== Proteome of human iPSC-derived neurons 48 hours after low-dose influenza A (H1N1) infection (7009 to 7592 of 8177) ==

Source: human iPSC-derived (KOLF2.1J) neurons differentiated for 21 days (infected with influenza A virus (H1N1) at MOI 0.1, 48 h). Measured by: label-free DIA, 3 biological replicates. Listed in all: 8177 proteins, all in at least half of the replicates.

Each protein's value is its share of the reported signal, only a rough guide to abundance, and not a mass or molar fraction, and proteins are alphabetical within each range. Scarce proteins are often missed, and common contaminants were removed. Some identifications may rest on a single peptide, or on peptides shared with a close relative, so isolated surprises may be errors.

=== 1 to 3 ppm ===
ABC-type oligopeptide transporter ABCB9 (ABCB9); ATP-binding cassette sub-family G member 4 (ABCG4); Adrenocortical dysplasia protein homolog (ACD); Angiotensin-converting enzyme (ACE); Medium-chain acyl-CoA ligase ACSF2, mitochondrial (ACSF2); Actin, cytoplasmic 1 (ACTB); Adenosine deaminase (ADA); Adhesion G protein-coupled receptor A3 (ADGRA3); Activity-dependent neuroprotector homeobox protein 2 (ADNP2); Alpha-2A adrenergic receptor (ADRA2A); AFG1-like ATPase (AFG1L); Arf-GAP domain and FG repeat-containing protein 2 (AGFG2); A-kinase anchor protein 11 (AKAP11); A-kinase anchor protein 5 (AKAP5); Nucleic acid dioxygenase ALKBH1 (ALKBH1); DNA oxidative demethylase ALKBH2 (ALKBH2); tRNA (carboxymethyluridine(34)-5-O)-methyltransferase ALKBH8 (ALKBH8); Activating molecule in BECN1-regulated autophagy protein 1 (AMBRA1); Angiomotin-like protein 2 (AMOTL2); Anaphase-promoting complex subunit 11 (ANAPC11).
Mineralization regulator ANKH (ANKH); Ankyrin repeat domain-containing protein 11 (ANKRD11); Ankyrin repeat domain-containing protein 34A (ANKRD34A); Ankyrin repeat domain-containing protein 40 (ANKRD40); Annexin A4 (ANXA4); Rho GTPase-activating protein 26 (ARHGAP26); Rho guanine nucleotide exchange factor 10 (ARHGEF10); Protein ARK2N (ARK2N); Armadillo repeat-containing X-linked protein 4 (ARMCX4); Armadillo repeat-containing X-linked protein 5 (ARMCX5); Protein ARMCX6 (ARMCX6); Aryl hydrocarbon receptor nuclear translocator 2 (ARNT2); Arf-GAP with SH3 domain, ANK repeat and PH domain-containing protein 3 (ASAP3); Cyclic AMP-dependent transcription factor ATF-7 (ATF7/ATF2); Beclin 1-associated autophagy-related key regulator (ATG14); Sodium/potassium-transporting ATPase subunit alpha-2 (ATP1A2); Serine/threonine-protein kinase ATR (ATR); Beta-1,3-galactosyltransferase 1 (B3GALT1); N-acetyllactosaminide beta-1,3-N-acetylglucosaminyltransferase 2 (B3GNT2); BAG family molecular chaperone regulator 4 (BAG4).
BAI1-associated protein 3 (BAIAP3); DNA polymerase catalytic subunit (BALF5) from Epstein-Barr virus; Bromodomain adjacent to zinc finger domain protein 1A (BAZ1A); BBSome complex member BBS4 (BBS4); Protein PTHB1 (BBS9); BEN domain-containing protein 4 (BEND4); Bridging integrator 3 (BIN3); Biogenesis of lysosome-related organelles complex 1 subunit 6 (BLOC1S6); Bridge-like lipid transfer protein family member 2 (BLTP2); Bone morphogenetic protein receptor type-1A (BMPR1A); Bromodomain-containing protein 9 (BRD9); BMP/retinoic acid-inducible neural-specific protein 2 (BRINP2); BSD domain-containing protein 1 (BSDC1); BTB/POZ domain-containing protein 10 (BTBD10); F-box/WD repeat-containing protein 1A (BTRC); Uncharacterized protein C19orf47 (C19orf47); C1q-related factor (C1QL1); Carbonic anhydrase 14 (CA14); Calcineurin-binding protein cabin-1 (CABIN1); CDK5 and ABL1 enzyme substrate 1 (CABLES1).
Coiled-coil domain-containing protein 136 (CCDC136); Coiled-coil domain-containing protein 186 (CCDC186); Coiled-coil domain-containing protein 28B (CCDC28B); Thyroid transcription factor 1-associated protein 26 (CCDC59); Coiled-coil domain-containing protein 90B, mitochondrial (CCDC90B); Coiled-coil domain-containing protein 97 (CCDC97); Cyclin-L2 (CCNL2); T-complex protein 1 subunit zeta-2 (CCT6B); CDC42 small effector protein 2 (CDC42SE2); Cyclin-dependent kinase 18 (CDK18); Cyclin-dependent kinase 2-associated protein 1 (CDK2AP1); Mitochondrial tRNA methylthiotransferase CDK5RAP1 (CDK5RAP1); Cyclin-dependent kinase inhibitor 1C (CDKN1C); Phosphatidate cytidylyltransferase 1 (CDS1); Centrosomal protein of 131 kDa (CEP131); Centrosome-associated protein CEP250 (CEP250); Centrosomal protein of 78 kDa (CEP78); Cilia- and flagella-associated protein 418 (CFAP418); Glutathione-specific gamma-glutamylcyclotransferase 2 (CHAC2); Chromatin assembly factor 1 subunit B (CHAF1B).
Chromodomain-helicase-DNA-binding protein 5 (CHD5); Serine/threonine-protein kinase Chk1 (CHEK1); E3 ubiquitin-protein ligase CHFR (CHFR); Muscarinic acetylcholine receptor M2 (CHRM2); Carbohydrate sulfotransferase 12 (CHST12); Chromosome transmission fidelity protein 18 homolog (CHTF18); CBY1-interacting BAR domain-containing protein 1 (CIBAR1); Cartilage intermediate layer protein 2 (CILP2); CLK4-associating serine/arginine rich protein (CLASRP); Tetranectin (CLEC3B); CAP-Gly domain-containing linker protein 4 (CLIP4); Cap-specific mRNA (nucleoside-2'-O-)-methyltransferase 2 (CMTR2); Cyclic nucleotide-gated channel alpha-3 (CNGA3); Contactin-6 (CNTN6); Cytochrome c oxidase assembly factor 5 (COA5); Collagen alpha-2(IV) chain (COL4A2); COMM domain-containing protein 1 (COMMD1); Cytochrome c oxidase assembly protein COX14 (COX14); Copine-2 (CPNE2); Copine-9 (CPNE9).
Protein crumbs homolog 2 (CRB2); Cysteine-rich motor neuron 1 protein (CRIM1); Cysteine-rich secretory protein LCCL domain-containing 1 (CRISPLD1); Cryptochrome-2 (CRY2); CUE domain-containing protein 2 (CUEDC2); Pre-mRNA-splicing factor CWC25 homolog (CWC25); DET1- and DDB1-associated protein 1 (DDA1); Probable ATP-dependent RNA helicase DDX59 (DDX59); DENN domain-containing protein 5A (DENND5A); Diacylglycerol kinase beta (DGKB); Dehydrodolichyl diphosphate synthase complex subunit DHDDS (DHDDS); Divergent protein kinase domain 2A (DIPK2A); DIS3-like exonuclease 1 (DIS3L); Rho GTPase-activating protein 7 (DLC1); Disks large homolog 2 (DLG2); Delta-like protein 4 (DLL4); Protein kintoun (DNAAF2); DnaJ homolog subfamily B member 7 (DNAJB7); DnaJ homolog subfamily C member 14 (DNAJC14); DnaJ homolog subfamily C member 21 (DNAJC21).
Dynein axonemal light chain 1 (DNAL1); Deoxyribonuclease-1-like 1 (DNASE1L1); Docking protein 4 (DOK4); Dolichol-phosphate mannosyltransferase subunit 3 (DPM3); Dual specificity protein phosphatase 10 (DUSP10); Dual specificity protein phosphatase 2 (DUSP2/DUSP4); Cytoplasmic dynein 2 intermediate chain 1 (DYNC2I1); Cytoplasmic dynein 2 light intermediate chain 1 (DYNC2LI1); Dynein light chain Tctex-type protein 2B (DYNLT2B); E3 ubiquitin-protein ligase DZIP3 (DZIP3); E2F-associated phosphoprotein (EAPP); Early estrogen-induced gene 1 protein (EEIG1); Protein EFR3 homolog A (EFR3A); Eukaryotic translation initiation factor 2-alpha kinase 3 (EIF2AK3); ELMO domain-containing protein 1 (ELMOD1); Ectonucleotide pyrophosphatase/phosphodiesterase family member 1 (ENPP1); Enhancer of polycomb homolog 2 (EPC2); Epithelial cell adhesion molecule (EPCAM); Ephrin type-A receptor 8 (EPHA8); ERO1-like protein beta (ERO1B).
Ecotropic viral integration site 5 protein homolog (EVI5); Fatty acid-binding protein, brain (FABP7); Protein FAM110A (FAM110A); Protein FAM135A (FAM135A); Protein FAM185A (FAM185A); Protein FAM193A (FAM193A); Uncharacterized protein FAM241A (FAM241A); Protein FAM32A (FAM32A); Protein FAM53C (FAM53C); FERM, ARHGEF and pleckstrin domain-containing protein 2 (FARP2); Fibrosin-1-like protein (FBRSL1); F-box/LRR-repeat protein 4 (FBXL4); F-box only protein 31 (FBXO31); FGGY carbohydrate kinase domain-containing protein (FGGY); Forkhead box protein O3 (FOXO3); FAD-dependent oxidoreductase domain-containing protein 2 (FOXRED2); Folylpolyglutamate synthase, mitochondrial (FPGS); FERM and PDZ domain-containing protein 1 (FRMPD1); FERM and PDZ domain-containing protein 3 (FRMPD3); Follistatin-related protein 1 (FSTL1).
Follistatin-related protein 4 (FSTL4); GRB2-associated-binding protein 1 (GAB1); Galanin receptor type 1 (GALR1); GAS2-like protein 3 (GAS2L3); Growth arrest-specific protein 6 (GAS6); GRIP and coiled-coil domain-containing protein 1 (GCC1); GRIP and coiled-coil domain-containing protein 2 (GCC2); Intron Large complex component GCFC2 (GCFC2); Gem-associated protein 2 (GEMIN2); G kinase-anchoring protein 1 (GKAP1); Golgi membrane protein 1 (GOLM1); GON-4-like protein (GON4L/YY1AP1); RAB6-interacting golgin (GORAB); G patch domain-containing protein 4 (GPATCH4); Phosphatidylinositol-glycan-specific phospholipase D (GPLD1); G-protein coupled receptor family C group 5 member C (GPRC5C); G protein-regulated inducer of neurite outgrowth 2 (GPRIN2); Metabotropic glutamate receptor 4 (GRM4); Glutathione S-transferase theta-1 (GSTT1); General transcription factor II-I repeat domain-containing protein 1 (GTF2IRD1).
GTP-binding protein 8 (GTPBP8); Glucoside xylosyltransferase 1 (GXYLT1); Hydroxyacylglutathione hydrolase-like protein (HAGHL); Hyaluronan and proteoglycan link protein 1 (HAPLN1); Proheparin-binding EGF-like growth factor (HBEGF); Helicase POLQ-like (HELQ); Probable E3 ubiquitin-protein ligase HERC3 (HERC3); Non-histone chromosomal protein HMG-14 (HMGN1); HMG domain-containing protein 4 (HMGXB4); Neuron-specific calcium-binding protein hippocalcin (HPCA); BLOC-2 complex member HPS3 (HPS3); Heparan-sulfate 6-O-sulfotransferase 2 (HS6ST2); Heat shock factor protein 1 (HSF1); Serine protease HTRA1 (HTRA1); Intercellular adhesion molecule 5 (ICAM5); Interferon alpha-inducible protein 27-like protein 2 (IFI27L2); Interferon gamma receptor 1 (IFNGR1); Intraflagellar transport protein 57 homolog (IFT57); Intraflagellar transport protein 74 homolog (IFT74); Intraflagellar transport protein 80 homolog (IFT80).
Inhibitor of nuclear factor kappa-B kinase subunit beta (IKBKB); Zinc finger protein Eos (IKZF4); Inhibitor of growth protein 2 (ING2); Inhibitor of growth protein 3 (ING3); INO80 complex subunit B (INO80B); Insulin receptor substrate 2 (IRS2); Integrin alpha-1 (ITGA1); Tyrosine-protein kinase JAK2 (JAK2); Probable JmjC domain-containing histone demethylation protein 2C (JMJD1C); Junctophilin-3 (JPH3); Protein JTB (JTB); Histone acetyltransferase KAT5 (KAT5); Histone acetyltransferase KAT6A (KAT6A); Katanin p60 ATPase-containing subunit A1 (KATNA1); KATNB1-like protein 1 (KATNBL1); Voltage-gated inwardly rectifying potassium channel KCNH7 (KCNH7); Kv channel-interacting protein 4 (KCNIP4); Inward rectifier potassium channel 4 (KCNJ4/KCNJ12/KCNJ18); Potassium channel subfamily K member 10 (KCNK10); Potassium voltage-gated channel subfamily KQT member 3 (KCNQ3).
Potassium channel subfamily T member 2 (KCNT2); BTB/POZ domain-containing protein KCTD15 (KCTD15); BTB/POZ domain-containing protein KCTD17 (KCTD17); BTB/POZ domain-containing protein KCTD3 (KCTD3); Lysine-specific demethylase 3A (KDM3A); Lysine-specific demethylase 6A (KDM6A); Kinesin-like protein KIF11 (KIF11); Kinesin-like protein KIF15 (KIF15); Chromosome-associated kinesin KIF4A (KIF4A); Kinesin-like protein KIF7 (KIF7); Kinesin-like protein KIFC3 (KIFC3); Krueppel-like factor 12 (KLF12); Kelch domain-containing protein 10 (KLHDC10); Kelch domain-containing protein 2 (KLHDC2); Kelch-like protein 13 (KLHL13); Kelch-like protein 14 (KLHL14); Kelch-like protein 15 (KLHL15); Kelch-like protein 20 (KLHL20); Kelch-like protein 36 (KLHL36); Histone-lysine N-methyltransferase 2B (KMT2B).
Histone-lysine N-methyltransferase 2C (KMT2C); KxDL motif-containing protein 1 (KXD1); Low-density lipoprotein receptor class A domain-containing protein 3 (LDLRAD3); Leukocyte receptor cluster member 1 (LENG1); Leukocyte receptor cluster member 9 (LENG9); LIM/homeobox protein Lhx5 (LHX5/LHX1); Leukemia inhibitory factor receptor (LIFR); LIM domain-containing protein 1 (LIMD1); Protein lin-7 homolog B (LIN7B); Serine/threonine-protein kinase LMTK2 (LMTK2); Lysyl oxidase homolog 1 (LOXL1); Low-density lipoprotein receptor-related protein 6 (LRP6); Leucine-rich repeat neuronal protein 1 (LRRN1); Leucine-rich repeat neuronal protein 2 (LRRN2); Leucine-rich repeat neuronal protein 3 (LRRN3); U7 snRNA-associated Sm-like protein LSm11 (LSM11); Ly6/PLAUR domain-containing protein 1 (LYPD1); Leucine zipper putative tumor suppressor 3 (LZTS3); Transcription factor MafF (MAFF); Melanoma-associated antigen H1 (MAGEH1).
Mitogen-activated protein kinase kinase kinase 13 (MAP3K13); Meiosis regulator and mRNA stability factor 1 (MARF1); Mitochondrial antiviral-signaling protein (MAVS); Methyl-CpG-binding domain protein 4 (MBD4); MAP3K12-binding inhibitory protein 1 (MBIP); Colorectal mutant cancer protein (MCC); Microspherule protein 1 (MCRS1); Mediator of RNA polymerase II transcription subunit 11 (MED11); Mediator of RNA polymerase II transcription subunit 13 (MED13); RNA-binding E3 ubiquitin-protein ligase MEX3C (MEX3C); Microfibril-associated glycoprotein 3 (MFAP3); Alpha-1,3-mannosyl-glycoprotein 2-beta-N-acetylglucosaminyltransferase (MGAT1); Mitochondrial dynamics protein MID49 (MIEF2); Proliferation marker protein Ki-67 (MKI67); Muskelin (MKLN1); Cobalamin trafficking protein CblD (MMADHC); Matrix metalloproteinase-17 (MMP17); Motile sperm domain-containing protein 1 (MOSPD1); Large ribosomal subunit protein uL30m (MRPL30); Microtubule cross-linking factor 1 (MTCL1).
Methenyltetrahydrofolate synthase domain-containing protein (MTHFSD); Maturin (MTURN); Unconventional myosin-Id (MYO1D/MYO1G); Unconventional myosin-IXb (MYO9B); N-acylethanolamine-hydrolyzing acid amidase (NAAA); NGFI-A-binding protein 2 (NAB2); H/ACA ribonucleoprotein complex non-core subunit NAF1 (NAF1); Nucleosome assembly protein 1-like 2 (NAP1L2); Nuclear prelamin A recognition factor (NARF); N-acetylaspartate synthetase (NAT8L); Neurobeachin-like protein 1 (NBEAL1); Next to BRCA1 gene 1 protein (NBR1); Condensin-2 complex subunit D3 (NCAPD3); Condensin-2 complex subunit G2 (NCAPG2); Condensin complex subunit 2 (NCAPH); Nuclear receptor coactivator 1 (NCOA1); Nuclear receptor coactivator 6 (NCOA6); Nuclear receptor corepressor 2 (NCOR2); E3 ubiquitin-protein ligase NEDD4 (NEDD4); Endonuclease 8-like 2 (NEIL2).
Serine/threonine-protein kinase Nek4 (NEK4); Sialidase-3 (NEU3); Nuclear factor of activated T-cells 5 (NFAT5); Nuclear factor related to kappa-B-binding protein (NFRKB); Nuclear transcription factor Y subunit alpha (NFYA); Neuroguidin (NGDN); Na(+)/H(+) exchange regulatory cofactor NHE-RF1 (NHERF1); Nidogen-1 (NID1); Serine/threonine-protein kinase NLK (NLK); GATOR1 complex protein NPRL2 (NPRL2); Neuronal pentraxin receptor (NPTXR); Nuclear receptor 2C2-associated protein (NR2C2AP); Protein FAN (NSMAF); tRNA (cytosine(34)-C(5))-methyltransferase, mitochondrial (NSUN3); 5'(3')-deoxyribonucleotidase, mitochondrial (NT5M); Netrin-3 (NTN3); Nucleobindin-2 (NUCB2); 8-oxo-dGDP phosphatase NUDT18 (NUDT18); Dehydrodolichyl diphosphate synthase complex subunit NUS1 (NUS1); Neurexophilin-4 (NXPH4).
Protein NYNRIN (NYNRIN); Oxysterol-binding protein-related protein 3 (OSBPL3); OTU domain-containing protein 7A (OTUD7A); ATPase PAAT (PAAT); Platelet-activating factor acetylhydrolase 2, cytoplasmic (PAFAH2); Phosphoprotein associated with glycosphingolipid-enriched microdomains 1 (PAG1); Poly(A) polymerase gamma (PAPOLG); Membrane progestin receptor alpha (PAQR7); PAS domain-containing serine/threonine-protein kinase (PASK); PRKC apoptosis WT1 regulator protein (PAWR); Protocadherin-11 X-linked (PCDH11X/PCDH11Y); Protocadherin alpha-9 (PCDHA9); Protocadherin alpha-C2 (PCDHAC2); Protocadherin beta-10 (PCDHB10); Protocadherin beta-7 (PCDHB7); Proprotein convertase subtilisin/kexin type 5 (PCSK5); Programmed cell death protein 7 (PDCD7); PDZ and LIM domain protein 1 (PDLIM1); PDZ and LIM domain protein 7 (PDLIM7); All trans-polyprenyl-diphosphate synthase PDSS2 (PDSS2).
PDZ domain-containing protein 7 (PDZD7); Peroxisome biogenesis factor 10 (PEX10); Peroxisomal biogenesis factor 19 (PEX19); PHD finger protein 12 (PHF12); Histone lysine demethylase PHF8 (PHF8); GPI ethanolamine phosphate transferase 1 (PIGN); E3 ubiquitin-protein ligase Praja-1 (PJA1); 1-phosphatidylinositol 4,5-bisphosphate phosphodiesterase delta-3 (PLCD3); Pleckstrin homology domain-containing family G member 2 (PLEKHG2); Pleckstrin homology domain-containing family G member 3 (PLEKHG3); Pleckstrin homology domain-containing family G member 5 (PLEKHG5); Phospholipid phosphatase-related protein type 5 (PLPPR5); Calcium/calmodulin-dependent protein kinase type 1B (PNCK); Paraneoplastic antigen Ma1 (PNMA1); Paraneoplastic antigen Ma2 (PNMA2); Paraneoplastic antigen-like protein 6A (PNMA6A); Protein O-glucosyltransferase 3 (POGLUT3); DNA polymerase alpha catalytic subunit (POLA1); DNA polymerase alpha subunit B (POLA2); DNA polymerase delta subunit 3 (POLD3).
DNA-directed RNA polymerase II subunit RPB11-a (POLR2J); Protection of telomeres protein 1 (POT1); Phosphopantothenoylcysteine decarboxylase (PPCDC); Apoptosis-stimulating of p53 protein 1 (PPP1R13B); Protein phosphatase 1 regulatory inhibitor subunit 16B (PPP1R16B); Serine/threonine-protein phosphatase 2A regulatory subunit B'' subunit alpha (PPP2R3A/PPP2R3B); Serine/threonine-protein phosphatase 2A regulatory subunit B'' subunit beta (PPP2R3B); Serine/threonine-protein phosphatase 2A regulatory subunit B'' subunit gamma (PPP2R3C); Protease-associated domain-containing protein 1 (PRADC1); PR domain-containing protein 11 (PRDM11); PR domain zinc finger protein 2 (PRDM2); Serine/threonine-protein kinase D1 (PRKD1); Proline dehydrogenase 1, mitochondrial (PRODH); Prominin-1 (PROM1); Proline-rich transmembrane protein 3 (PRRT3); Protogenin (PRTG); Pyridine nucleotide-disulfide oxidoreductase domain-containing protein 1 (PYROXD1); R3H domain-containing protein 4 (R3HDM4); Rab11 family-interacting protein 1 (RAB11FIP1); Ras-related protein Rab-43 (RAB43).
RCC1 and BTB domain-containing protein 2 (RCBTB2); Retinol dehydrogenase 10 (RDH10); Receptor expression-enhancing protein 3 (REEP3); RELT-like protein 2 (RELL2); N-acylglucosamine 2-epimerase (RENBP); RalBP1-associated Eps domain-containing protein 2 (REPS2); Raftlin (RFTN1); MHC class II regulatory factor RFX1 (RFX1); Rho-related GTP-binding protein RhoF (RHOF); Serine/threonine-protein kinase RIO2 (RIOK2); Receptor-interacting serine/threonine-protein kinase 2 (RIPK2); Zinc finger protein Rlf (RLF); Regulator of microtubule dynamics protein 2 (RMDN2); Rho-related GTP-binding protein RhoN (RND2); RING finger protein 145 (RNF145); Inactive tyrosine-protein kinase transmembrane receptor ROR1 (ROR1); Putative RNA polymerase II subunit B1 CTD phosphatase RPAP2 (RPAP2); Ribonuclease P protein subunit p21 (RPP21); Pseudouridylate synthase RPUSD4, mitochondrial (RPUSD4); RNA polymerase I-specific transcription initiation factor RRN3 (RRN3).
Lysine-specific demethylase RSBN1L (RSBN1L); Retrotransposon Gag-like protein 8A (RTL8A); AP-4 complex accessory subunit RUSC2 (RUSC2); Sal-like protein 4 (SALL4); Lathosterol oxidase (SC5D); Scavenger receptor class B member 1 (SCARB1); Neuroendocrine protein 7B2 (SCG5); Sex comb on midleg-like protein 4 (SCML4); 45 kDa calcium-binding protein (SDF4); SEC14-like protein 2 (SEC14L2); Selenocysteine insertion sequence-binding protein 2 (SECISBP2); Semaphorin-3A (SEMA3A); Semaphorin-4A (SEMA4A); Semaphorin-6B (SEMA6B); Semaphorin-6C (SEMA6C); Sentrin-specific protease 6 (SENP6); Sestrin-1 (SESN1); Sestrin-3 (SESN3); N-lysine methyltransferase SETD6 (SETD6); Secreted frizzled-related protein 2 (SFRP2).
Epsilon-sarcoglycan (SGCE); SH3 domain-binding protein 2 (SH3BP2); E3 ubiquitin-protein ligase SH3RF3 (SH3RF3); Protein shisa-7 (SHISA7); E3 ubiquitin-protein ligase SIAH1 (SIAH1); Serine/threonine-protein kinase SIK2 (SIK2); Signal-induced proliferation-associated protein 1 (SIPA1); SLAIN motif-containing protein 1 (SLAIN1); Monocarboxylate transporter 14 (SLC16A14); Vesicular glutamate transporter 1 (SLC17A7); Sodium/potassium/calcium exchanger 2 (SLC24A2); Solute carrier family 25 member 35 (SLC25A35); Sodium-independent sulfate anion transporter (SLC26A11); Sulfate transporter (SLC26A2); Equilibrative nucleoside transporter 3 (SLC29A3); CMP-sialic acid transporter (SLC35A1); UDP-N-acetylglucosamine transporter (SLC35A3); Solute carrier family 35 member C2 (SLC35C2); Solute carrier family 35 member E3 (SLC35E3); Solute carrier family 35 member G2 (SLC35G2).
Glucose-6-phosphate exchanger SLC37A1 (SLC37A1); Solute carrier family 38 member 10 (SLC38A10); Large neutral amino acids transporter small subunit 4 (SLC43A2); Solute carrier family 45 member 4 (SLC45A4); Anion exchange protein 2 (SLC4A2); Sodium/hydrogen exchanger 9 (SLC9A9); SLIT and NTRK-like protein 3 (SLITRK3); Protein-lysine N-methyltransferase SMYD4 (SMYD4); U11/U12 small nuclear ribonucleoprotein 35 kDa protein (SNRNP35); Sorting nexin-16 (SNX16); Sine oculis-binding protein homolog (SOBP); Spectrin beta chain, erythrocytic (SPTB); Serine/arginine repetitive matrix protein 3 (SRRM3); Serine/arginine repetitive matrix protein 4 (SRRM4); Somatostatin receptor type 2 (SSTR2); CMP-N-acetylneuraminate-beta-galactosamide-alpha-2,3-sialyltransferase 2 (ST3GAL2); Lactosylceramide alpha-2,3-sialyltransferase (ST3GAL5); Beta-galactoside alpha-2,6-sialyltransferase 1 (ST6GAL1); StAR-related lipid transfer protein 3 (STARD3); STING ER exit protein (STEEP1).
Store-operated calcium entry regulator STIMATE (STIMATE); Serine/threonine-protein kinase 11-interacting protein (STK11IP); STE20-related kinase adapter protein beta (STRADB); Syntaxin-4 (STX4); SUN domain-containing ossification factor (SUCO); Polycomb protein SUZ12 (SUZ12); KICSTOR complex protein SZT2 (SZT2); Transcriptional adapter 1 (TADA1); Transcriptional adapter 3 (TADA3); Transcription initiation factor TFIID subunit 2 (TAF2); Transcription initiation factor TFIID subunit 4 (TAF4); Transcription initiation factor TFIID subunit 5 (TAF5); TAF5-like RNA polymerase II p300/CBP-associated factor-associated factor 65 kDa subunit 5L (TAF5L); Transport and Golgi organization protein 2 homolog (TANGO2); TBC1 domain family member 12 (TBC1D12); Tectonic-3 (TCTN3); Teneurin-1 (TENM1); Telomeric repeat-binding factor 1 (TERF1); Dual specificity testis-specific protein kinase 1 (TESK1); Transcription factor CP2-like protein 1 (TFCP2L1).
Transcription factor Dp-1 (TFDP1/TFDP2); Tyrosine 3-monooxygenase (TH); Thrombospondin-3 (THBS3); Thiamine-triphosphatase (THTPA); Tigger transposable element-derived protein 1 (TIGD1); Protein timeless homolog (TIMELESS); Toll/interleukin-1 receptor domain-containing adapter protein (TIRAP); Tolloid-like protein 2 (TLL2/BMP1); Talin rod domain-containing protein 1 (TLNRD1); Transmembrane and coiled-coil domain protein 3 (TMCC3); Transmembrane protein 135 (TMEM135); Transmembrane protein 161A (TMEM161A); Transmembrane protein 168 (TMEM168); Transmembrane protein 179 (TMEM179); Protein O-mannosyl-transferase TMEM260 (TMEM260); Transmembrane protein 268 (TMEM268); Transmembrane protein 53 (TMEM53); Transmembrane protein 74B (TMEM74B); TATA element modulatory factor (TMF1); Protein O-mannosyl-transferase TMTC2 (TMTC2).
Tenascin (TNC); Trinucleotide repeat-containing gene 6C protein (TNRC6C); Tonsoku-like protein (TONSL); DNA topoisomerase 3-alpha (TOP3A); Thiamine pyrophosphokinase 1 (TPK1); Trafficking kinesin-binding protein 2 (TRAK2); E3 ubiquitin-protein ligase TRIM37 (TRIM37); E3 ubiquitin-protein ligase TRIM65 (TRIM65); E3 ubiquitin-protein ligase TRIM68 (TRIM68); Cdc42-interacting protein 4 (TRIP10); tRNA methyltransferase 10 homolog A (TRMT10A); Trophinin (TRO); Tetraspanin-6 (TSPAN6); 18S rRNA aminocarboxypropyltransferase (TSR3); Thiosulfate sulfurtransferase/rhodanese-like domain-containing protein 2 (TSTD2); Tetratricopeptide repeat protein 17 (TTC17); Tetratricopeptide repeat protein 8 (TTC8); Transcription termination factor 1 (TTF1); Transcription termination factor 2 (TTF2); Tubulin epsilon chain (TUBE1).
Gamma-tubulin complex component 6 (TUBGCP6); Golgi apparatus membrane protein TVP23 homolog A (TVP23A); Thioredoxin-interacting protein (TXNIP); Tyrosine-protein kinase receptor TYRO3 (TYRO3); Peroxisomal leader peptide-processing protease (TYSND1); Ubiquitin-conjugating enzyme E2 T (UBE2T); Putative E3 ubiquitin-protein ligase UNKL (UNKL); Ubiquitin carboxyl-terminal hydrolase 16 (USP16); Ubiquitin carboxyl-terminal hydrolase 54 (USP54); USP6 N-terminal-like protein (USP6NL); Vang-like protein 1 (VANGL1); Tubulinyl-Tyr carboxypeptidase 2 (VASH2); Vacuolar protein sorting-associated protein 37B (VPS37B); WD repeat-containing protein 25 (WDR25); WAS/WASL-interacting protein family member 3 (WIPF3); WD repeat domain phosphoinositide-interacting protein 1 (WIPI1); WD repeat-containing protein WRAP73 (WRAP73); Bifunctional 3'-5' exonuclease/ATP-dependent helicase WRN (WRN); DNA repair protein complementing XP-A cells (XPA); Xylosyltransferase 2 (XYLT2).
Y-box-binding protein 2 (YBX2); Protein YIPF1 (YIPF1); Zinc finger BED domain-containing protein 5 (ZBED5); Zinc finger and BTB domain-containing protein 14 (ZBTB14); Transcriptional regulator Kaiso (ZBTB33); Zinc finger and BTB domain-containing protein 34 (ZBTB34); Zinc finger and BTB domain-containing protein 46 (ZBTB46); Zinc finger CCCH domain-containing protein 6 (ZC3H6); Zinc finger CCCH domain-containing protein 8 (ZC3H8); Zinc finger CCHC domain-containing protein 10 (ZCCHC10); Zinc finger CCHC domain-containing protein 12 (ZCCHC12); Zinc finger CCHC-type and RNA-binding motif-containing protein 1 (ZCRB1); Palmitoyltransferase ZDHHC20 (ZDHHC20); Zinc finger protein 37 homolog (ZFP37); Zinc finger protein 62 homolog (ZFP62); Zinc finger protein with KRAB and SCAN domains 8 (ZKSCAN8); Zinc finger matrin-type protein 5 (ZMAT5); Zinc finger protein 141 (ZNF141/ZNF256/ZNF773/…); Zinc finger protein 143 (ZNF143); Zinc finger protein 189 (ZNF189).
Zinc finger protein 195 (ZNF195); Zinc finger protein 250 (ZNF250); Zinc finger protein 280C (ZNF280C); Zinc finger protein 292 (ZNF292); Zinc finger protein 330 (ZNF330); Zinc finger protein 384 (ZNF384); E3 SUMO-protein ligase ZNF451 (ZNF451); Zinc finger protein 460 (ZNF460); Zinc finger protein 574 (ZNF574); Zinc finger protein 592 (ZNF592); Zinc finger protein 593 (ZNF593); Zinc finger protein 608 (ZNF608); Zinc finger protein 644 (ZNF644); Zinc finger protein 664 (ZNF664); Zinc finger protein 668 (ZNF668); Zinc finger protein 672 (ZNF672); Zinc finger protein 728 (ZNF728/ZNF208/ZNF676/…); Zinc finger protein 771 (ZNF771); Zinc finger protein 8 (ZNF8); Zinc finger protein 830 (ZNF830).
Zinc finger protein 865 (ZNF865); Zinc finger HIT domain-containing protein 2 (ZNHIT2); Zinc finger and SCAN domain-containing protein 18 (ZSCAN18); ZZ-type zinc finger-containing protein 3 (ZZZ3).